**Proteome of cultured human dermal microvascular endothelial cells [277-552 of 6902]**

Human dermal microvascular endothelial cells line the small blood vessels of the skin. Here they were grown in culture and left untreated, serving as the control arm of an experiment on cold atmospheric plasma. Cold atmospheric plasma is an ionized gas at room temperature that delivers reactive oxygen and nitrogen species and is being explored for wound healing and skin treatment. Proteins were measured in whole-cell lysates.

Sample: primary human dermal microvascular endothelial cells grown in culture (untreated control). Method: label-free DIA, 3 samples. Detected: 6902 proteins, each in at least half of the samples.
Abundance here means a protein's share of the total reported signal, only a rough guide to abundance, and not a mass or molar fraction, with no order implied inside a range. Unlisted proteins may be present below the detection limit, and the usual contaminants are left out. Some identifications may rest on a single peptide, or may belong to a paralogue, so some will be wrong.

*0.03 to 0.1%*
ABCB6 [Q9NP58]
ACAA2 [P42765]
ACAT1 [P24752]
ACTR2 [P61160]
ACTR3 [P61158]
AK2 [P54819]
AKAP12 [Q02952]
AKR1B1 [P15121]
ANP32A [P39687]
ANP32B [Q92688]
ANXA3 [P12429]
ANXA6 [P08133]
APEX1 [P27695]
APMAP [Q9HDC9]
ARPC5 [O15511]
ARPC5L [Q9BPX5]
ATAD3B [Q5T9A4]
ATP1A1 [P05023]
ATP1B3 [P54709]
ATP5MG [O75964]
ATP5PD [O75947]
ATP5PO [P48047]
BZW2 [Q9Y6E2]
C1QBP [Q07021]
CACYBP [Q9HB71]
CAD [P27708]
CALU [O43852]
CAND1 [Q86VP6]
CAPN1 [P07384]
CAPN2 [P17655]
CAPNS1 [P04632]
CAPRIN1 [Q14444]
CAPZB [P47756]
CAVIN1 [Q6NZI2]
CCT2 [P78371]
CCT4 [P50991]
CCT5 [P48643]
CD63 [P08962]
CDC37 [Q16543]
CHURC1-FNTB [ENSG00000125954]
CLIC4 [Q9Y696]
CMPK1 [P30085]
CNDP2 [Q96KP4]
CNN3 [Q15417]
COPA [P53621]
COPB2 [P35606]
CORO1B [Q9BR76]
COX4I1 [P13073]
COX5B [P10606]
CSTB [P04080]
CTSD [P07339]
CUTA [O60888]
CYB5R3 [P00387]
DAD1 [P61803]
DARS1 [P14868]
DBI [P07108]
DBN1 [Q16643]
DCTN2 [Q13561]
DDX3X [O00571]
DDX5 [P17844]
DHCR7 [Q9UBM7]
DLST [P36957]
DNAJA1 [P31689]
DSTN [P60981]
DUT [P33316]
DYNC1H1 [Q14204]
EDF1 [O60869]
EFHD2 [Q96C19]
EHD1 [Q9H4M9]
EHD3 [Q9NZN3]
EIF2S1 [P05198]
EIF3A [Q14152]
EIF3C [Q99613]
EIF3E [P60228]
EIF3F [O00303]
EIF3G [O75821]
EIF4B [P23588]
EIF6 [P56537]
ELAVL1 [Q15717]
ENSG00000257390 – novel protein
ENSG00000290315 – novel protein
ESYT1 [Q9BSJ8]
ETF1 [P62495]
ETFB [P38117]
EZR [P15311]
FDPS [P14324]
FKBP4 [Q02790]
FUS [P35637]
G6PD [P11413]
GANAB [Q14697]
GARS1 [P41250]
GART [P22102]
GLO1 [Q04760]
GLOD4 [Q9HC38]
GLRX3 [O76003]
GLS [O94925]
GNB2 [P62879]
GNG12 [Q9UBI6]
GPI [P06744]
GSS [P48637]
GSTP1 [P09211]
H1-2 [P16403]
H2AC21 [Q8IUE6]
H2BC5 [P58876]
HADHB [P55084]
HDGFL2 [Q7Z4V5]
HLA-A [P04439]
HMGB2 [P26583]
HNRNPA3 [P51991]
HNRNPH3 [P31942]
HPCAL1 [P37235]
HPRT1 [P00492]
HSPA4 [P34932]
HSPH1 [Q92598]
HYOU1 [Q9Y4L1]
IDH1 [O75874]
ILF2 [Q12905]
ILF3 [Q12906]
IPO5 [O00410]
IPO7 [O95373]
ITGA3 [P26006]
JPT2 [Q9H910]
KHDRBS1 [Q07666]
KHSRP [Q92945]
KIF5B [P33176]
KPNA2 [P52292]
LAMP1 [P11279]
LASP1 [Q14847]
LMNB1 [P20700]
LMNB2 [Q03252]
LRPPRC [P42704]
LSM3 [P62310]
MAP4 [P27816]
MAPRE1 [Q15691]
MARS1 [P56192]
MAT2A [P31153]
MATR3 [P43243]
MCM3 [P25205]
MCM5 [P33992]
MCM7 [P33993]
MRRF [Q96E11]
MVP [Q14764]
MYBBP1A [Q9BQG0]
MYL9 [P24844]
MYO1C [O00159]
NACA [ENSG00000196531]
NAMPT [P43490]
NARS1 [O43776]
NCEH1 [Q6PIU2]
NIBAN2 [Q96TA1]
NNMT [P40261]
NONO [Q15233]
NOP2 [P46087]
NSFL1C [Q9UNZ2]
NSUN2 [Q08J23]
OLA1 [Q9NTK5]
PAICS [P22234]
PBXIP1 [Q96AQ6]
PCBD1 [P61457]
PCNA [P12004]
PDCD5 [O14737]
PEDS1-UBE2V1 [ENSG00000124208]
PFAS [O15067]
PFDN2 [Q9UHV9]
PFKP [Q01813]
PGRMC1 [O00264]
PGRMC2 [O15173]
PLS3 [P13797]
PPA1 [Q15181]
PPA2 [Q9H2U2]
PPME1 [Q9Y570]
PRDX4 [Q13162]
PRKCSH [P14314]
PRKDC [P78527]
PSMA1 [P25786]
PSMA3 [P25788]
PSMA4 [P25789]
PSMA5 [P28066]
PSMA7 [O14818]
PSMB1 [P20618]
PSMB2 [P49721]
PSMB6 [P28072]
PSMC1 [P62191]
PSMC3 [P17980]
PSMD11 [O00231]
PSMD6 [Q15008]
PSME1 [Q06323]
PTBP2 [Q9UKA9]
PTPA [Q15257]
QARS1 [P47897]
RAB11A [P62491]
RAB1A [P62820]
RAB5C [P51148]
RACK1 [P63244]
RAD23B [P54727]
RAD50 [Q92878]
RANGAP1 [P46060]
RAP1B [P61224]
RARS1 [P54136]
RBBP7 [Q16576]
RBM14 [Q96PK6]
RBMX [P38159]
RCC1 [P18754]
RCC2 [Q9P258]
RNH1 [P13489]
RPL10 [P27635]
RPL13A [P40429]
RPL17 [P18621]
RPL19 [P84098]
RPL23 [P62829]
RPL23A [P62750]
RPL31 [P62899]
RPL32 [P62910]
RPL36 [Q9Y3U8]
RPL9 [P32969]
RPS23 [P62266]
RPS28 [P62857]
RPS5 [P46782]
RPS8 [P62241]
RUVBL1 [Q9Y265]
RUVBL2 [Q9Y230]
SEPTIN9 [Q9UHD8]
SERBP1 [Q8NC51]
SET [Q01105]
SF3B1 [O75533]
SF3B2 [Q13435]
SF3B3 [Q15393]
SFPQ [P23246]
SLC25A24 [Q6NUK1]
SLIRP [Q9GZT3]
SNRNP70 [P08621]
SNRPA1 [P09661]
SNRPE [P62304]
SNRPG [P62308]
SNU13 [P55769]
SPTAN1 [Q13813]
SPTBN1 [Q01082]
SRI [P30626]
SRSF1 [Q07955]
SRSF2 [Q01130]
SRSF4 [Q08170]
SRSF9 [Q13242]
SSB [P05455]
SSBP1 [Q04837]
SSRP1 [Q08945]
ST13 [P50502]
STMN2 [Q93045]
STOML2 [Q9UJZ1]
SUB1 [P53999]
SUMO3 [P55854]
TALDO1 [P37837]
TBCB [Q99426]
TLN1 [Q9Y490]
TMA7B [A0A024R1R8]
TMED10 [P49755]
TMED4 [Q7Z7H5]
TMEM109 [Q9BVC6]
TMSB10 [P63313]
TOP1 [P11387]
TOR4A [Q9NXH8]
TPT1 [P13693]
TXNDC5 [Q8NBS9]
TXNL1 [O43396]
TXNRD1 [Q16881]
UAP1 [Q16222]
UBE2I [P63279]
USP14 [P54578]
VAPA [Q9P0L0]
VARS1 [P26640]
VASP [P50552]
XRCC5 [P13010]
XRCC6 [P12956]
YARS1 [P54577]
YBX1 [P67809]
YBX3 [P16989]
YTHDF1 [Q9BYJ9]